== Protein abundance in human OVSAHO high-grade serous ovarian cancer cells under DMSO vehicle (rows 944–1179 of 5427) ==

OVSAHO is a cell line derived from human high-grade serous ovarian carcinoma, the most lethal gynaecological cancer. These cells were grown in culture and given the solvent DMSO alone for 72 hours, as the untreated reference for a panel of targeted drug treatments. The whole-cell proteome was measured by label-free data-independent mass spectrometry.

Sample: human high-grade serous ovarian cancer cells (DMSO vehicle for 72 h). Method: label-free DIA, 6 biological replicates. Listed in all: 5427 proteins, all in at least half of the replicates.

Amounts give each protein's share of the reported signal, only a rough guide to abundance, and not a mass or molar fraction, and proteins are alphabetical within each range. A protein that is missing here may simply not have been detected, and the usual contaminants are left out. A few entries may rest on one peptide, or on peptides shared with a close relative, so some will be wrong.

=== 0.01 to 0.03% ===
gene,accession,description
ABHD11,Q8NFV4,sn-1-specific diacylglycerol lipase ABHD11
ACAA2,P42765,"3-ketoacyl-CoA thiolase, mitochondrial"
ACTL6A,O96019,Actin-like protein 6A
ADK,P55263,Adenosine kinase
AHCYL1,O43865,S-adenosylhomocysteine hydrolase-like protein 1
AHSA1,O95433,Activator of 90 kDa heat shock protein ATPase homolog 1
ALDH18A1,P54886,Delta-1-pyrroline-5-carboxylate synthase
ARFGAP1,Q8N6T3,ADP-ribosylation factor GTPase-activating protein 1
ARGLU1,Q9NWB6,Arginine and glutamate-rich protein 1
ARPC4,P59998,Actin-related protein 2/3 complex subunit 4
ATP5MF-PTCD1,G3V325,"Pentatricopeptide repeat-containing protein 1, mitochondrial"
BCCIP,Q9P287,BRCA2 and CDKN1A-interacting protein
C8orf33,Q9H7E9,UPF0488 protein C8orf33
C8orf82,Q6P1X6,UPF0598 protein C8orf82
CAPNS1,P04632,Calpain small subunit 1
CHD4,Q14839,Chromodomain-helicase-DNA-binding protein 4
CIP2A,Q8TCG1,Protein CIP2A
CNPY3,Q9BT09,Protein canopy homolog 3
COA6,Q5JTJ3,Cytochrome c oxidase assembly factor 6 homolog
CORO1C,Q9ULV4,Coronin-1C
COX7C,P15954,"Cytochrome c oxidase subunit 7C, mitochondrial"
CRKL,P46109,Crk-like protein
CTNND1,O60716,Catenin delta-1
CTSA,P10619,Lysosomal protective protein
DDOST,P39656,Dolichyl-diphosphooligosaccharide--protein glycosyltransferase 48 kDa subunit
DKC1,O60832,H/ACA ribonucleoprotein complex subunit DKC1
DNAJC9,Q8WXX5,DnaJ homolog subfamily C member 9
DPYSL3,Q14195,Dihydropyrimidinase-related protein 3
DYNLL1,P63167,"Dynein light chain 1, cytoplasmic"
ECH1,Q13011,"Delta(3,5)-Delta(2,4)-dienoyl-CoA isomerase, mitochondrial"
EIF1B,O60739,Eukaryotic translation initiation factor 1b
EIF3L,Q9Y262,Eukaryotic translation initiation factor 3 subunit L
ELOB,Q15370,Elongin-B
ENSA,O43768,Alpha-endosulfine
ESYT2,A0FGR8,Extended synaptotagmin-2
ETF1,P62495,Eukaryotic peptide chain release factor subunit 1
ETFA,P13804,"Electron transfer flavoprotein subunit alpha, mitochondrial"
FAM53C,Q9NYF3,Protein FAM53C
FBN2,P35556,Fibrillin-2
FOLR1,P15328,Folate receptor alpha
GALK1,P51570,Galactokinase
GLOD4,Q9HC38,Glyoxalase domain-containing protein 4
GNL1,P36915,Guanine nucleotide-binding protein-like 1
GNPDA1,P46926,Glucosamine-6-phosphate deaminase 1
GPD1L,Q8N335,Glycerol-3-phosphate dehydrogenase 1-like protein
GRB2,P62993,Growth factor receptor-bound protein 2
GRSF1,Q12849,G-rich sequence factor 1
HPRT1,P00492,Hypoxanthine-guanine phosphoribosyltransferase
IARS2,Q9NSE4,"Isoleucine--tRNA ligase, mitochondrial"
IFITM3,Q01628,Interferon-induced transmembrane protein 3
IGFBP2,P18065,Insulin-like growth factor-binding protein 2
LAMTOR1,Q6IAA8,Ragulator complex protein LAMTOR1
LIG4,P49917,DNA ligase 4
LTA4H,P09960,Leukotriene A-4 hydrolase
MACROH2A2,Q9P0M6,Core histone macro-H2A.2
MAPRE2,Q15555,Microtubule-associated protein RP/EB family member 2
MAT2B,Q9NZL9,Methionine adenosyltransferase 2 subunit beta
MBOAT7,Q96N66,Membrane-bound acylglycerophosphatidylinositol O-acyltransferase MBOAT7
MCFD2,Q8NI22,Multiple coagulation factor deficiency protein 2
MCTS1,Q9ULC4,Malignant T-cell-amplified sequence 1
MCU,Q8NE86,"Calcium uniporter protein, mitochondrial"
METAP2,P50579,Methionine aminopeptidase 2
MRPL50,Q8N5N7,Large ribosomal subunit protein mL50
MVP,Q14764,Major vault protein
MYG1,Q9HB07,MYG1 exonuclease
NAA10,P41227,N-alpha-acetyltransferase 10
NACC1,Q96RE7,Nucleus accumbens-associated protein 1
NCAPH,Q15003,Condensin complex subunit 2
NDUFA12,Q9UI09,NADH dehydrogenase [ubiquinone] 1 alpha subcomplex subunit 12
NDUFB6,O95139,NADH dehydrogenase [ubiquinone] 1 beta subcomplex subunit 6
NENF,Q9UMX5,Neudesin
NHP2,Q9NX24,H/ACA ribonucleoprotein complex subunit 2
NMT1,P30419,Glycylpeptide N-tetradecanoyltransferase 1
NNT,Q13423,"NAD(P) transhydrogenase, mitochondrial"
NUDT5,Q9UKK9,ADP-sugar pyrophosphatase
OAT,P04181,"Ornithine aminotransferase, mitochondrial"
P4HA1,P13674,Prolyl 4-hydroxylase subunit alpha-1
PAK1,Q13153,Serine/threonine-protein kinase PAK 1
PAPOLA,P51003,Poly(A) polymerase alpha
PAWR,Q96IZ0,PRKC apoptosis WT1 regulator protein
PCNP,Q8WW12,PEST proteolytic signal-containing nuclear protein
PFKL,P17858,"ATP-dependent 6-phosphofructokinase, liver type"
PGAM5,Q96HS1,"Serine/threonine-protein phosphatase PGAM5, mitochondrial"
PGRMC2,O15173,Membrane-associated progesterone receptor component 2
PIN1,Q13526,Peptidyl-prolyl cis-trans isomerase NIMA-interacting 1
PNN,Q9H307,Pinin
PRMT1,Q99873,Protein arginine N-methyltransferase 1
PSIP1,O75475,PC4 and SFRS1-interacting protein
PSMA2,P25787,Proteasome subunit alpha type-2
PSMA6,P60900,Proteasome subunit alpha type-6
PSMB6,P28072,Proteasome subunit beta type-6
PSMC6,P62333,26S proteasome regulatory subunit 10B
PSMD1,Q99460,26S proteasome non-ATPase regulatory subunit 1
PSMD7,P51665,26S proteasome non-ATPase regulatory subunit 7
PTBP2,Q9UKA9,Polypyrimidine tract-binding protein 2
PYGB,P11216,"Glycogen phosphorylase, brain form"
QSOX1,O00391,Sulfhydryl oxidase 1
RAB3D,O95716,Ras-related protein Rab-3D
RAP1B,P61224,Ras-related protein Rap-1b
REEP5,Q00765,Receptor expression-enhancing protein 5
RHEB,Q15382,GTP-binding protein Rheb
RHOA,P61586,Transforming protein RhoA
RTRAF,Q9Y224,"RNA transcription, translation and transport factor protein"
SBDS,Q9Y3A5,Ribosome maturation protein SBDS
SEC23A,Q15436,Protein transport protein Sec23A
SEPTIN2,Q15019,Septin-2
SF3B1,O75533,Splicing factor 3B subunit 1
SLC25A22,Q9H936,Mitochondrial glutamate carrier 1
SLC25A24,Q6NUK1,Mitochondrial adenyl nucleotide antiporter SLC25A24
SMC2,O95347,Structural maintenance of chromosomes protein 2
SMIM20,Q8N5G0,Small integral membrane protein 20
SNRNP200,O75643,U5 small nuclear ribonucleoprotein 200 kDa helicase
SNRPC,P09234,U1 small nuclear ribonucleoprotein C
SNRPD1,P62314,Small nuclear ribonucleoprotein Sm D1
SNRPE,P62304,Small nuclear ribonucleoprotein E
SNRPF,P62306,Small nuclear ribonucleoprotein F
SNX12,Q9UMY4,Sorting nexin-12
SPINT2,O43291,Kunitz-type protease inhibitor 2
SRPRB,Q9Y5M8,Signal recognition particle receptor subunit beta
STK24,Q9Y6E0,Serine/threonine-protein kinase 24
SUPV3L1,Q8IYB8,"ATP-dependent RNA helicase SUPV3L1, mitochondrial"
TAGLN,Q01995,Transgelin
TIMM50,Q3ZCQ8,Mitochondrial import inner membrane translocase subunit TIM50
TIMM9,Q9Y5J7,Mitochondrial import inner membrane translocase subunit Tim9
TMED9,Q9BVK6,Transmembrane emp24 domain-containing protein 9
TMEM230,Q96A57,Transmembrane protein 230
TOP1,P11387,DNA topoisomerase 1
TRAP1,Q12931,"Heat shock protein 75 kDa, mitochondrial"
UBAP2L,Q14157,Ubiquitin-associated protein 2-like
UBE2D1,P51668,Ubiquitin-conjugating enzyme E2 D1
UBE2K,P61086,Ubiquitin-conjugating enzyme E2 K
UBQLN1,Q9UMX0,Ubiquilin-1
UCHL3,P15374,Ubiquitin carboxyl-terminal hydrolase isozyme L3
UFC1,Q9Y3C8,Ubiquitin-fold modifier-conjugating enzyme 1
UGP2,Q16851,UTP--glucose-1-phosphate uridylyltransferase
UQCRC1,P31930,"Cytochrome b-c1 complex subunit 1, mitochondrial"
VPS26A,O75436,Vacuolar protein sorting-associated protein 26A
YTHDF3,Q7Z739,YTH domain-containing family protein 3

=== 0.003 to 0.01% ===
symbol,accession,protein
ADAR,P55265,Double-stranded RNA-specific adenosine deaminase
AGPAT3,Q9NRZ7,1-acyl-sn-glycerol-3-phosphate acyltransferase gamma
AIP,O00170,AH receptor-interacting protein
ANXA13,P27216,Annexin A13
ANXA3,P12429,Annexin A3
AP2B1,P63010,AP-2 complex subunit beta
ARCN1,P48444,Coatomer subunit delta
ASPSCR1,Q9BZE9,Tether containing UBX domain for GLUT4
B2M,P61769,Beta-2-microglobulin
BAG3,O95817,BAG family molecular chaperone regulator 3
BTF3,P20290,Transcription factor BTF3
CAST,P20810,Calpastatin
CEND1,Q8N111,Cell cycle exit and neuronal differentiation protein 1
CIRBP,Q14011,Cold-inducible RNA-binding protein
CISD1,Q9NZ45,CDGSH iron-sulfur domain-containing protein 1
COPB1,P53618,Coatomer subunit beta
COX17,Q14061,Cytochrome c oxidase copper chaperone
CREB1,P16220,Cyclic AMP-responsive element-binding protein 1
DARS2,Q6PI48,"Aspartate--tRNA ligase, mitochondrial"
DCTN1,Q14203,Dynactin subunit 1
DDAH2,O95865,Putative hydrolase DDAH2
DDX1,Q92499,ATP-dependent RNA helicase DDX1
DDX3X,O00571,ATP-dependent RNA helicase DDX3X
DDX50,Q9BQ39,ATP-dependent RNA helicase DDX50
DNAJB11,Q9UBS4,DnaJ homolog subfamily B member 11
DNM1L,O00429,Dynamin-1-like protein
EIF4A2,Q14240,Eukaryotic initiation factor 4A-II
FAF2,Q96CS3,FAS-associated factor 2
FLOT2,Q14254,Flotillin-2
GDI1,P31150,Rab GDP dissociation inhibitor alpha
GNB2,P62879,Guanine nucleotide-binding protein G(I)/G(S)/G(T) subunit beta-2
HCFC1,P51610,Host cell factor 1
HM13,Q8TCT9,Signal peptide peptidase
HUWE1,Q7Z6Z7,E3 ubiquitin-protein ligase HUWE1
IDH1,O75874,Isocitrate dehydrogenase [NADP] cytoplasmic
IGF2BP2,Q9Y6M1,Insulin-like growth factor 2 mRNA-binding protein 2
LAMC1,P11047,Laminin subunit gamma-1
LAP3,P28838,Cytosol aminopeptidase
LETM1,O95202,Mitochondrial proton/calcium exchanger protein
LIN7C,Q9NUP9,Protein lin-7 homolog C
LMAN2L,Q9H0V9,VIP36-like protein
LRPAP1,P30533,Alpha-2-macroglobulin receptor-associated protein
LSM8,O95777,U6 snRNA-associated Sm-like protein LSm8
LYRM7,Q5U5X0,Complex III assembly factor LYRM7
MAVS,Q7Z434,Mitochondrial antiviral-signaling protein
MRE11,P49959,Double-strand break repair protein MRE11
MRPL17,Q9NRX2,Large ribosomal subunit protein bL17m
MRPL58,Q14197,Large ribosomal subunit protein mL62
MSLN,Q13421,Mesothelin
MTHFD2,P13995,"Bifunctional methylenetetrahydrofolate dehydrogenase/cyclohydrolase, mitochondrial"
MXRA7,P84157,Matrix-remodeling-associated protein 7
NARS1,O43776,"Asparagine--tRNA ligase, cytoplasmic"
NDRG3,Q9UGV2,Protein NDRG3
NSUN2,Q08J23,RNA cytosine C(5)-methyltransferase NSUN2
NUCB1,Q02818,Nucleobindin-1
OTUB1,Q96FW1,Ubiquitin thioesterase OTUB1
PAIP1,Q9H074,Polyadenylate-binding protein-interacting protein 1
PAX8,Q06710,Paired box protein Pax-8
PFDN1,O60925,Prefoldin subunit 1
PPP2R1A,P30153,Serine/threonine-protein phosphatase 2A 65 kDa regulatory subunit A alpha isoform
PPP2R2A,P63151,Serine/threonine-protein phosphatase 2A 55 kDa regulatory subunit B alpha isoform
PRDM2,Q13029,PR domain zinc finger protein 2
PSMC3,P17980,26S proteasome regulatory subunit 6A
PSMD10,O75832,26S proteasome non-ATPase regulatory subunit 10
PSMD2,Q13200,26S proteasome non-ATPase regulatory subunit 2
PYCR2,Q96C36,Pyrroline-5-carboxylate reductase 2
RAB18,Q9NP72,Ras-related protein Rab-18
RAB6A,P20340,Ras-related protein Rab-6A
RABGGTA,Q92696,Geranylgeranyl transferase type-2 subunit alpha
RBM6,P78332,RNA-binding protein 6
RCC2,Q9P258,Protein RCC2
RPS15,P62841,Small ribosomal subunit protein uS19
RTN4,Q9NQC3,Reticulon-4
SAFB,Q15424,Scaffold attachment factor B1
SEC62,Q99442,Translocation protein SEC62
SF3A1,Q15459,Splicing factor 3A subunit 1
SMARCA5,O60264,SWI/SNF-related matrix-associated actin-dependent regulator of chromatin subfamily A member 5
SMARCC1,Q92922,SWI/SNF complex subunit SMARCC1
SPTBN1,Q01082,"Spectrin beta chain, non-erythrocytic 1"
SSR4,P51571,Translocon-associated protein subunit delta
STRBP,Q96SI9,Spermatid perinuclear RNA-binding protein
TES,Q9UGI8,Testin
TIAL1,Q01085,Nucleolysin TIAR
TMX1,Q9H3N1,Thioredoxin-related transmembrane protein 1
TOMM20,Q15388,Mitochondrial import receptor subunit TOM20 homolog
TP53BP1,Q12888,TP53-binding protein 1
TPM1,P09493,Tropomyosin alpha-1 chain
TRMT13,Q9NUP7,tRNA:m(4)X modification enzyme TRM13 homolog
UBAC2,Q8NBM4,Ubiquitin-associated domain-containing protein 2
UBXN1,Q04323,UBX domain-containing protein 1
UMPS,P11172,Uridine 5'-monophosphate synthase
UQCRB,P14927,Cytochrome b-c1 complex subunit 7
USP14,P54578,Ubiquitin carboxyl-terminal hydrolase 14
VAPB,O95292,Vesicle-associated membrane protein-associated protein B/C
VDAC3,Q9Y277,Non-selective voltage-gated ion channel VDAC3
WARS1,P23381,"Tryptophan--tRNA ligase, cytoplasmic"
ZNF207,O43670,BUB3-interacting and GLEBS motif-containing protein ZNF207
ZRANB2,O95218,Zinc finger Ran-binding domain-containing protein 2